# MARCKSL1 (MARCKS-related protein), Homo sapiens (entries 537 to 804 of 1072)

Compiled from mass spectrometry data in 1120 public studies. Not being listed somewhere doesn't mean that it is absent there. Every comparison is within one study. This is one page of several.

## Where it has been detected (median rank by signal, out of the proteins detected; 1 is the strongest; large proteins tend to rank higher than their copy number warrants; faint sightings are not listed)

• microglia: no. 3300 of 7200 (1 study)
• Merkel cell carcinoma xenograft tumor (Homo sapiens with Mus musculus): no. 4000 of 11000 (1 study)
• breast: no. 3100 of 6600 (2 studies, 1800 to 4500)
• skin organoid epidermis: no. 3200 of 7100 (1 study)
• KG-1a cells: no. 3000 of 6000 (1 study)
• ACHN cells: no. 2300 of 3400 (1 study)
• retinal pigment epithelium: no. 3300 of 7100 (1 study)
• NCI-H660 cells: no. 3800 of 9500 (1 study)
• LM3 cells: no. 2900 of 5300 (1 study)
• AC16 cells (Homo sapiens with Severe acute respiratory syndrome coronavirus 2): no. 2600 of 4400 (1 study)
• cardiac microtissue: no. 2300 of 3300 (1 study)
• blood neutrophils: no. 2600 of 4200 (4 studies, 2200 to 3100)
• nasal epithelium ALI culture (Homo sapiens with Severe acute respiratory syndrome coronavirus 2): no. 2600 of 4300 (1 study)
• A549 cells (Homo sapiens with Human adenovirus C serotype 5): no. 3000 of 5600 (1 study)
• A549-ACE2 cells (Homo sapiens with Severe acute respiratory syndrome coronavirus 2): no. 3000 of 5700 (3 studies, 2600 to 3200)
• fibroblasts (Homo sapiens with human cytomegalovirus): no. 3300 of 6600 (1 study)
• myocardium: no. 3100 of 6000 (1 study)
• synovial membrane: no. 3500 of 7000 (1 study)
• iPSC-derived macrophages: no. 4000 of 9100 (1 study)
• fibroblasts (Homo sapiens with Murine respirovirus): no. 3600 of 7300 (1 study)
• iPSC-derived microglia: no. 3500 of 6700 (2 studies, 2300 to 4700)
• SCC13 cells: no. 2800 of 4400 (1 study)
• giant cell tumor of bone cells: no. 3600 of 7000 (1 study)
• HaCaT cells (Homo sapiens with Human alphaherpesvirus 1): no. 3300 of 5800 (1 study)
• SNU-423 cells: no. 3500 of 6600 (1 study)
• CD34+ bone marrow cells: no. 2800 of 4100 (1 study)
• 1BR3-hTERT cells: no. 3800 of 7400 (1 study)
• colon mucosa: no. 3000 of 4600 (2 studies, 2700 to 3200)
• renal proximal tubular epithelial cells (Homo sapiens with BK polyomavirus): no. 3800 of 7500 (1 study)
• LM2 cells: no. 3800 of 7400 (1 study)
• fibroblasts: no. 3700 of 7000 (2 studies, 3600 to 3800)
• A-498 cells: no. 3200 of 5300 (2 studies, 2300 to 4200)
• skin: no. 2900 of 4400 (2 studies, 2100 to 3700)
• nasal epithelium ALI culture: no. 2900 of 4300 (1 study)
• memory T cells: no. 3300 of 5500 (1 study)
• THP-1 macrophages (Homo sapiens with Vaccinia virus): no. 3800 of 7200 (1 study)
• OCI-Ly1 cells: no. 4000 of 7900 (1 study)
• SKOV3-IP1 cells: no. 3500 of 6300 (1 study)
• renal proximal tubular epithelial cells: no. 3900 of 7500 (1 study)
• OV231 cells: no. 3800 of 7200 (1 study)
• NCI-H1568 cells: no. 3800 of 7200 (1 study)
• foreskin fibroblasts: no. 3200 of 4900 (2 studies, 1700 to 4600)
• SKM-1 cells: no. 3600 of 6000 (1 study)
• right atrium: no. 3300 of 5200 (1 study)
• osteosarcoma cells: no. 3900 of 7100 (1 study)
• cultured cancer cells: no. 4200 of 8300 (1 study)
• pleura: no. 3400 of 5500 (1 study)
• THP-1 cells (Homo sapiens with Semliki Forest virus): no. 3300 of 4900 (1 study)
• HL-60 cells: no. 3600 of 5700 (3 studies, 2000 to 3700)
• BJ-5ta cells: no. 3800 of 6400 (1 study)
• HFFF-TERT fibroblasts (Homo sapiens with Human betaherpesvirus 5): no. 4000 of 7000 (2 studies, 3800 to 4200)
• CD4+CCR6+ T cells: no. 3400 of 5000 (1 study)
• HFFF2 cells: no. 4000 of 6700 (1 study)
• cardiac organoids: no. 3500 of 5000 (2 studies, 2300 to 4600)
• valve interstitial cells: no. 4300 of 7600 (1 study)
• thoracic aorta: no. 4200 of 6800 (1 study)
• A549-hACE2 cells (Homo sapiens with Severe acute respiratory syndrome coronavirus 2): no. 4200 of 6700 (1 study)
• HUVEC-CS cells: no. 4000 of 5900 (1 study)
• HFFF2 cells (Homo sapiens with Human betaherpesvirus 5): no. 4300 of 6800 (1 study)
• peripheral blood leukemia cells: no. 3900 of 5600 (1 study)
• TIG-3 cells: no. 4200 of 6700 (1 study)
• A549-hACE2 cells: no. 4300 of 6700 (1 study)
• jejunal enterocytes: no. 4300 of 6200 (1 study)
• fibroblasts (Homo sapiens with Human betaherpesvirus 5): no. 4600 of 6900 (1 study)
• placenta barrier model: no. 4900 of 7200 (1 study)
• BT-20 cells: no. 5300 of 8100 (1 study)

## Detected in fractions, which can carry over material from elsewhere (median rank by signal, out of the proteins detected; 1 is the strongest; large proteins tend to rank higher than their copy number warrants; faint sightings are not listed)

• IMR-90 cells, soluble fraction: no. 43 of 7100 (1 study)
• iPSC-derived motor neurons, synaptosomes: no. 32 of 3300 (1 study)
• IMR-5 cells, plasma membrane: no. 71 of 4500 (1 study)
• UL3 cells, acid-soluble proteins: no. 25 of 340 (1 study)
• NLF cells, plasma membrane: no. 120 of 4300 (1 study)
• NBL-S cells, plasma membrane: no. 140 of 4800 (1 study)
• SH-SY5Y cells, plasma membrane: no. 140 of 4600 (1 study)
• glioma cells, extracellular vesicles: no. 68 of 980 (1 study)
• C91/PL cells, virions (Homo sapiens with Human T-lymphotropic virus 1): no. 100 of 2100 (1 study)
• Expi293F cells, extracellular vesicles: no. 120 of 2900 (1 study)
• neuroblastoma xenograft, plasma membrane: no. 160 of 4300 (1 study)
• hippocampus, RIPA buffer extract: no. 170 of 4200 (1 study)
• Kelly cells, plasma membrane: no. 160 of 3400 (1 study)
• neuroblastoma tumoroids, culture medium: no. 100 of 1200 (1 study)
• H1299 cells, extracellular vesicles: no. 77 of 640 (1 study)
• cerebral organoids, extracellular vesicles: no. 110 of 1300 (1 study)
• PANC-1 cells, extracellular vesicles: no. 160 of 2500 (1 study)
• P493-6 cells, membranes: no. 180 of 2700 (1 study)
• endothelial cell-pericyte junctions, cell-cell junctions: no. 87 of 630 (1 study)
• HEK293T cells, lysosomes: no. 200 of 2700 (1 study)
• MDA-MB-231 cells, perchloric acid-soluble fraction: no. 98 of 540 (1 study)
• fetal cortex cerebroids, cellular CHAPS-soluble fraction: no. 220 of 2700 (1 study)
• MDA-MB-231 cells, extracellular vesicles: no. 180 of 1900 (4 studies, 54 to 280)
• HEK293T cells, extracellular vesicles: no. 210 of 2300 (4 studies, 120 to 470)
• K562 cells, mitochondria insoluble fraction: no. 230 of 2700 (1 study)
• HEK293F cells, microsomes: no. 260 of 3500 (1 study)
• HEK293 cells, culture medium: no. 230 of 2500 (1 study)
• NB-EBC1 cells, plasma membrane: no. 320 of 5000 (1 study)
• PC-3 cells, extracellular vesicles: no. 150 of 1000 (1 study)
• vascular smooth muscle cells, extracellular vesicles: no. 290 of 3900 (1 study)
• HCT116 cells, membranes: no. 260 of 3100 (2 studies, 200 to 320)
• umbilical vein endothelial cells, mitochondria (Homo sapiens with Acinetobacter baumannii): no. 240 of 2600 (1 study)
• B cells, cell surface (Homo sapiens with Human gammaherpesvirus 4): no. 97 of 410 (1 study)
• SH-SY5Y cells, mitochondria: no. 260 of 3000 (1 study)
• hippocampus, lysis buffer extract: no. 340 of 4300 (1 study)
• HEK293 cells, nucleoplasm: no. 320 of 3700 (2 studies, 130 to 510)
• NCCIT cells, membranes: no. 320 of 3400 (1 study)
• SH-SY5Y cells, cell surface: no. 270 of 2300 (1 study)
• NGP cells, plasma membrane: no. 420 of 5500 (1 study)
• induced pluripotent stem cells, mitochondria-enriched membranes: no. 330 of 3300 (1 study)
• MDA-MB-231 cells, membranes: no. 400 of 4300 (1 study)
• spinal microtissues, culture medium: no. 180 of 830 (1 study)
• HCT116 cells, extracellular vesicles: no. 160 of 630 (1 study)
• rhabdomyosarcoma cells, membranes: no. 430 of 4500 (1 study)
• Jurkat cells, extracellular vesicles: no. 380 of 3100 (2 studies)
• ascites, extracellular vesicles: no. 270 of 1500 (1 study)
• fetal cortex cerebroids, soluble ECM fraction: no. 380 of 2800 (1 study)
• Man-13 embryonic stem cells, culture medium: no. 350 of 2300 (1 study)
• trophectoderm stem cells, extracellular vesicles: no. 350 of 2300 (1 study)
• Ewing sarcoma xenograft tumors, plasma membrane (Homo sapiens with Mus musculus): no. 320 of 1800 (1 study)
• COLO 205 cells, extracellular vesicles: no. 350 of 2100 (1 study)
• MDA-MB-231 cells, cytosol: no. 500 of 4200 (1 study)
• A549 cells, early endosomes (Homo sapiens with Influenza A virus): no. 680 of 7400 (1 study)
• A549 cells, late endosomes (Homo sapiens with Influenza A virus): no. 680 of 7200 (1 study)
• MRC-5 cells, extracellular vesicles: no. 230 of 830 (1 study)
• HEK293F cells, cytoplasm: no. 630 of 5700 (1 study)
• HAP1 cells, mitochondria: no. 440 of 2700 (1 study)
• NCI-H2081 cells, culture medium: no. 330 of 1400 (1 study)
• HEK293 cells, exported nanoparticle-condensate complexes: no. 440 of 2500 (1 study)
• HEK293F cells, cytosol: no. 490 of 2900 (1 study)
• HEK293 cells, mitochondria: no. 530 of 3400 (3 studies, 67 to 790)
• NCI-H358 tumoroids, extracellular matrix extract: no. 460 of 2500 (1 study)
• HEK293T cells, mitochondria: no. 480 of 2700 (2 studies, 180 to 790)
• K562 cells, mitochondria soluble fraction: no. 440 of 2200 (1 study)
• MCF-7 cells, extracellular vesicles: no. 440 of 2100 (1 study)
• retina, RIPA buffer extract: no. 660 of 4600 (1 study)
• spinal cord, synaptoneurosomes: no. 750 of 5500 (1 study)
• apoptotic bodies, extracellular vesicles: no. 490 of 2200 (1 study)
• seminal plasma, extracellular vesicles: no. 490 of 2200 (1 study)
• white matter, extracellular vesicles: no. 630 of 3500 (1 study)
• angular gyrus, sarkosyl-insoluble fraction: no. 680 of 4000 (1 study)
• HCT116 cells, cytoplasm: no. 620 of 3200 (1 study)
• ARPE-19 cells, extracellular vesicles: no. 450 of 1700 (1 study)
• LAPC-4 cells, extracellular vesicles: no. 820 of 5600 (1 study)
• iPSC-derived astrocytes, extracellular vesicles: no. 670 of 3600 (1 study)
• HIPEC cells, extracellular vesicles: no. 530 of 2200 (1 study)
• ARPE-19 cells, early endosomes: no. 570 of 2600 (1 study)
• iPSC-derived astrocytes, extracellular vesicles (Homo sapiens with JC polyomavirus): no. 680 of 3600 (1 study)
• SH-SY5Y cells, extracellular neuromelanin-like granules: no. 490 of 1900 (1 study)
• iPSC-derived cardiomyocytes, culture medium: no. 440 of 1500 (1 study)
• brain microvascular endothelial cells, extracellular vesicles: no. 620 of 2900 (1 study)
• amniotic fluid, extracellular vesicles: no. 510 of 1900 (1 study)
• HIPEC cells, extracellular vesicles (Homo sapiens with Human betaherpesvirus 5): no. 580 of 2300 (1 study)
• HAP1 cells, nucleus: no. 560 of 2100 (1 study)
• LoVo cells, extracellular vesicles: no. 570 of 2000 (1 study)
• RKO cells, culture medium: no. 630 of 2200 (1 study)
• HEK293T cells, microsomes: no. 1100 of 6400 (1 study)
• 16HBE14o- cells, microvesicles (Homo sapiens with Mycobacteroides abscessus): no. 950 of 4500 (1 study)
• HEK293 cells, soluble fraction: no. 930 of 4300 (1 study)
• brain white matter, myelin: no. 960 of 4600 (1 study)
• metastatic melanoma tissue, extracellular vesicles: no. 1100 of 6000 (1 study)
• MOLM-14 cells, extracellular vesicles: no. 790 of 2800 (1 study)
• SK-N-AS cells, plasma membrane: no. 990 of 4400 (1 study)
• colorectal cancer cell lines, culture medium: no. 970 of 4100 (1 study)
• iPSC-derived astrocytes, culture medium: no. 870 of 3100 (1 study)
• SK-N-BE(2)-C cells, plasma membrane: no. 1100 of 4900 (1 study)
• pancreatic cancer cell lines, culture medium: no. 1100 of 4100 (1 study)
• cancer-associated fibroblasts, culture medium: no. 1100 of 4100 (1 study)
• engineered vascular tissue, soluble extract: no. 1600 of 8100 (1 study)
• cerebral cortex, synaptoneurosomes: no. 1400 of 5400 (1 study)

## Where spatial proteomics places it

• cytoplasm: MRC-5 cells, fibroblasts

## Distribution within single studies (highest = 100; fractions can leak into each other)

• prostate cancer cell lines 100, bone cancer cell lines 74, endometrium cancer cell lines 65, haematopoietic and lymphoid cancer cell lines 54, down to thyroid cancer cells 10
• HBMEC/ciB cells plasma membrane 100, HBMEC/ciB cells crude membranes 81, hCMEC/D3 cells plasma membrane 23, hCMEC/D3 cells crude membranes 22
• HCC1187 cells 100, HCC70 cells 54, HCC1569 cells 46, BT-549 cells 36, down to SK-BR-3 cells 20
• SUM185PE cells 100, HCC2157 cells 67, BT-549 cells 64, MDA-MB-453 cells 50, down to MDA-MB-231 cells 23
• cortical neurons 100, induced pluripotent stem cells 25, neural progenitor cells 13
• Kupffer cells 100, liver sinusoidal endothelial cells 95, hepatic stellate cells 47, hepatocytes 2
• embryoid bodies 100, induced pluripotent stem cells 85, foreskin fibroblasts 21
• embryoid bodies 100, embryonic stem cells 98, foreskin fibroblasts 37
• embryonic stem cells 100, embryoid bodies 74, foreskin fibroblasts 29
• ECRF24 cells 100, Caki-1 cells 64, ACHN cells 38, A-498 cells 37, down to Caki-2 cells 20
• SUP-B15 cells cell surface 100, KOPN-8 cells cell surface 72, REH cells cell surface 70, SEM cells cell surface 59, down to RS4;11 cells cell surface 22
• KG-1 cells 100, ME-1 cells 83, SD-1 cells 80, RS4;11 cells 68, down to HEL92.1.7 cells 6
• SH-4 cells 100, SK-MEL-1 cells 89, A375 cells 79, SK-MEL-3 cells 44, down to RPMI-7951 cells 30
• CCRF-HSB-2 cells 100, KARPAS-45 cells 88, HPB-ALL cells 85, NALM-16 cells 83, down to TALL-104 cells 20
• MDA-MB-453 cells extracellular vesicles 100, MCF7 cells extracellular vesicles 54, MDA-MB-231 cells extracellular vesicles 28, ZR-75 cells extracellular vesicles 17
• COR-L24 cells 100, KYSE-270 cells 40, TT cells 30, SU.86.86 cells 26
• 2102Ep cells 100, embryonic stem cells 96, foreskin fibroblasts 21
• fractions of trophectoderm stem cells: extracellular vesicles 100, whole 11, nanovesicles 10
• HEK293T cells 100, SK-N-AS cells 94, Jurkat cells 54, CAL-33 cells 10
• HEK293T cells 100, U2OS cells 46, HCT116 cells 44, RPE1 cells 31
• Huh7 cells 100, Hep3B cells 68, HuH-1 cells 52, SNU-182 cells 45, down to HLF cells 1
• MCF7 cells 100, K562 cells 90, SK-MEL-147 cells 46, SK-MEL-2 cells 41, down to Jurkat cells 18
• H929 cells extracellular vesicles 100, MM.1S cells extracellular vesicles 12, U266 cells extracellular vesicles 2
• PANC-1 cells 100, MIA PaCa-2 cells 89, HPAC cells 51, SW1990 cells 47, down to Panc 10.05 cells 18
• Huh7 cells 100, Hep3B cells 67, HuH-1 cells 52, SNU-182 cells 45, down to HLF cells 1
• PANC-1 cells 100, PANC-1 and stellate cell co-culture 74
• PANC-1 cells 100, PANC-1 and stellate cell co-culture 77
• KURAMOCHI cells 100, A2780 cells 99, NIH:OVCAR-3 cells 95, OVSAHO cells 93, down to SK-OV-3 cells 2
• BT-549 cells 100, MDA-MB-231 cells 25, MCF10A cells 3
• fractions of HEK293T cells: microsomes 100, REEP5-positive ER membrane vesicles 45, whole 29
• fractions of MDA-MB-231 cells: small extracellular vesicles 100, motile vesicles 48, blebbisomes 25, large extracellular vesicles 13

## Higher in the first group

• PeS-9 (4 µM, 48 h) vs DMSO vehicle, in human 22Rv1 prostate cancer cells: 1.6x (n=3)
• 22Rv1 prostate cancer cells vs benign RWPE-1 cells, both in MEM, in human 22Rv1 prostate cancer cells vs human RWPE-1 benign prostate epithelial cells: 88x (n=3)
• NS1 G184R vs NS1 G184 virus (dsRNA-binding mutant, F103/M106 background), in human A549 cells: 2.3x (n=6)
• SARS-CoV-2 infection vs mock, in primary human brain astrocytes cultured from healthy cortical tissue: 2x (n=3)
• HIV-1 and SARS-CoV-2 co-infection vs mock, in primary human brain astrocytes cultured from healthy cortical tissue: 1.5x (n=3)
• EBV infection (2 days) vs uninfected, in primary B cells isolated from human peripheral blood and cultured: 5.5x (n=3)
• EBV infection (4 days) vs uninfected, in primary B cells isolated from human peripheral blood and cultured: 4x (n=3)
• EBV infection (7 days) vs uninfected, in primary B cells isolated from human peripheral blood and cultured: 2.7x (n=3)
• EBV infection (14 days) vs uninfected, in primary B cells isolated from human peripheral blood and cultured: 2x (n=3)
• EBV infection (28 days) vs uninfected, in primary B cells isolated from human peripheral blood and cultured: 1.8x (n=3)
• 7 days storage vs immediate processing, citrate tube, in large extracellular vesicles isolated from blood plasma of healthy adults: 15x (n=3)
• novel reassortant OROV infection vs mock, in brain organoids derived from human induced pluripotent stem cells: 1.7x (n=3)
• triple-negative breast tumor vs matched adjacent non-tumor tissue, in surgically resected breast tissue from patients with triple-negative breast cancer: 4x (n=9)
• SARS-CoV infection vs mock, both vehicle-treated, in primary normal human bronchial epithelial cells (NHBE) grown in culture: 1.6x (n=6)
• SARS-CoV-2 infection vs mock, both vehicle-treated, in primary normal human bronchial epithelial cells (NHBE) grown in culture: 1.7x (n=6)
• BT-549 triple-negative breast cancer cells vs non-tumorigenic MCF-10A cells, in human BT-549 breast cancer cells vs human MCF-10A breast epithelial cells: 36x (n=9)
• ERRα shRNA knockdown vs control shRNA, in human Caki-1 clear cell renal carcinoma cells: 1.6x (n=3)
• STBD1 siRNA knockdown vs control siRNA, in human clear cell renal cell carcinoma (ccRCC) cell line cells: 1.8x (n=3)
• development group (neonates and infants) vs children and adults, in brain microvessels isolated from post-mortem human cortex: 3.7x (n=10)
• day 25 vs day 0 of differentiation, in human cerebral organoids derived from stem cells: 2.2x (n=4)
• day 43 vs day 0 of differentiation, in human cerebral organoids derived from stem cells: 3.7x (n=4)
• day 70 vs day 0 of differentiation, in human cerebral organoids derived from stem cells: 5.6x (n=4)
• day 120 vs day 0 of differentiation, in human cerebral organoids derived from stem cells: 3.9x (n=4)
• colorectal cancer tumor vs adjacent normal tissue, in colon tissue from colorectal cancer patients: 1.6x (n=45)
• neurons vs neural progenitor cells, in cortical neurons differentiated from human induced pluripotent stem cells vs neural progenitor cells differentiated from human induced pluripotent stem cells: 6.4x (n=6)
• omipalisib vs DMSO, in CT5-3hTERT cancer-associated fibroblast spheroids: 2.6x (n=3)
• STM METTL3 inhibitor vs DMSO, in cultured human cells: 1.7x (n=4)
• 14 days of differentiation (PBS) vs undifferentiated, in human neural stem cells differentiated in culture for 14 days vs human neural stem cells in culture: 2x (n=3)
• toxic epidermal necrolysis vs healthy skin, in pan-cytokeratin-positive keratinocytes laser-microdissected from FFPE skin biopsies of people: 3.4x (n=5)
• neoplastic parenchyma vs histologically healthy acinar parenchyma, in microdissected parenchymal regions of pancreas from pancreatic ductal adenocarcinoma patients: 5.4x (n=9)
• STIL vs FOXJ1-negative epithelium, in laser-microdissected epithelial cells from human fallopian tube lesions and high-grade serous carcinoma: 2.3x (n=8)
• p53 signature vs FOXJ1-negative epithelium, in laser-microdissected epithelial cells from human fallopian tube lesions and high-grade serous carcinoma: 2.2x (n=5)
• invasive carcinoma vs FOXJ1-negative epithelium, in laser-microdissected epithelial cells from human fallopian tube lesions and high-grade serous carcinoma: 2.7x (n=6)
• Sendai virus (8 h) vs uninfected, in human fibroblast cells: 1.5x (n=2)
• cerebral amyloid angiopathy vs non-demented controls (Braak 0-3), in frontal cortex tissue homogenates from human donors: 1.9x (n=5)
• HSV-1 infection 36 h vs 0 h, in human gingival fibroblasts cultured in vitro: 1.9x (n=3)
• 5 µM FRB44 vs untreated, in patient-derived GNS166 glioma stem cells cultured as adherent neural stem cell cultures: 2.3x (n=4)
• UVA irradiation (24 h) vs unirradiated, in human HaCaT keratinocyte cell line: 2.4x (n=5)
• CSC-enriched spheroids in serum-free 3D culture vs adherent parental cells in serum-containing medium, in human HCT116 colorectal cancer cells: 1.7x (n=3)
• TSPAN2 overexpression vs CD63 overexpression, in extracellular vesicles from human HEK-293T cells: 1.9x (n=3)
• AIFM1 knockout vs wild type, in AIFM1 complex size-exclusion fractions (100-200 kDa) of lysates from human HEK293T cells: quantified only in AIFM1 KO (n=4)
• two weeks vs one week in culture, untreated, in 3D spheroids of primary human hepatocytes: 2.2x (n=3)
• venetoclax-azacitidine resistant subline vs parental, in human HL-60 acute myeloid leukemia cells: 1.6x (n=4)
• ATRA (10 µM, 72 h) vs no ATRA, wild type, in human HL-60 cells: 5.3x (n=2)
• miR-940 overexpression vs control pre-miR transfection, in human HT-1080 fibrosarcoma cells: 1.7x (n=4)
• hydrogen peroxide (2 h, lysed 24 h later) vs untreated, in proliferative early-passage human IMR90 lung fibroblasts: 1.6x (n=3)
• day 1 vs day 0 of neuronal differentiation, in H9 human embryonic stem cells differentiating into induced neurons by NGN2 induction: 1.4x (n=2)
• day 2 vs day 0 of neuronal differentiation, in H9 human embryonic stem cells differentiating into induced neurons by NGN2 induction: 1.3x (n=2)
• day 4 vs day 0 of neuronal differentiation, in H9 human embryonic stem cells differentiating into induced neurons by NGN2 induction: 1.4x (n=2)
• day 6 vs day 0 of neuronal differentiation, in H9 human embryonic stem cells differentiating into induced neurons by NGN2 induction: 2.3x (n=2); this study has 4 more such comparisons
• 9 days of differentiation vs undifferentiated iPSCs, in human iPSC-derived NGN2-induced glial-free excitatory neurons (igNeurons) differentiated from iPSCs: 1.7x (n=3)
• day 40 neurons vs undifferentiated iPSCs, in human iPSC-derived NGN2-induced glial-free excitatory neurons (igNeurons) differentiated from iPSCs: 2.1x (n=3)
• day 7 of neuronal induction vs undifferentiated iPSCs, in human iPSC-derived cells carrying doxycycline-inducible NGN2, cultured feeder-free: 1.9x (n=3)
• day 14 of neuronal induction vs undifferentiated iPSCs, in human iPSC-derived cells carrying doxycycline-inducible NGN2, cultured feeder-free: 1.7x (n=3)
• iPSC 201B7 vs parental dermal fibroblasts, in human induced pluripotent stem cells 201B7 vs human dermal fibroblasts HDF1388 in culture: 4.2x (n=3)
• aneurysm tissue without thrombus vs control aorta, in infrarenal abdominal aorta tissue from human adults: 11x (n=5)
• day 7 of neuronal differentiation vs undifferentiated iPSCs, in human KOLF2.1J iPSCs differentiated into neurons in culture: 1.6x (n=5)
• day 10 of neuronal differentiation vs undifferentiated iPSCs, in human KOLF2.1J iPSCs differentiated into neurons in culture: 1.9x (n=5)
• day 14 of neuronal differentiation vs undifferentiated iPSCs, in human KOLF2.1J iPSCs differentiated into neurons in culture: 2.8x (n=5)
• day 21 of neuronal differentiation vs undifferentiated iPSCs, in human KOLF2.1J iPSCs differentiated into neurons in culture: 3.7x (n=5)
• day 28 of neuronal differentiation vs undifferentiated iPSCs, in human KOLF2.1J iPSCs differentiated into neurons in culture: 3.7x (n=5)
• day 5 vs day 0 of doxycycline-induced NGN3 differentiation, in human NGN3-inducible iPSC-derived neurons (NGN3m line) differentiated in culture: 1.6x (n=3)
• day 5 vs day 3 of doxycycline-induced NGN3 differentiation, in human NGN3-inducible iPSC-derived neurons (NGN3m line) differentiated in culture: 1.6x (n=3)
• HSV-1 (MOI 0.1, 5 days) vs mock infection, in human iPSC-derived (KOLF2.1J) neurons differentiated for 21 days: 3x (n=3)
• erdafitinib-resistant vs parental, in human JMSU1 bladder cancer cells: 1.7x (n=3)
• pitavastatin (24 h) vs DMSO, in BRAF-inhibitor resistant cells, in human K029A melanoma cells: 1.4x (n=3)
• TGF-β1 (48 h) vs untreated, in culture medium of human kidney PDGFRβ+ mesenchymal cells: 1.5x (n=3)
• TGF-β1 (72 h) vs untreated, in culture medium of human kidney PDGFRβ+ mesenchymal cells: 2x (n=3)
• TGF-β1 (96 h) vs untreated, in culture medium of human kidney PDGFRβ+ mesenchymal cells: 2.2x (n=3)
• severe alcohol-related hepatitis vs healthy liver, in RIPA-soluble protein fraction of human liver tissue: 2.2x (n=11)